Daphnia magna APZ42_028158 – chitinase

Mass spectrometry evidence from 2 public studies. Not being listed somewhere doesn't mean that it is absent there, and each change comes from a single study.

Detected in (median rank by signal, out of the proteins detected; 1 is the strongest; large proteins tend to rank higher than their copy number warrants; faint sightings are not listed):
• gut: rank 24 of 5000 (1 study)
• whole body: rank 62 of 4400 (1 study)
• whole organism: rank 880 of 2300 (1 study)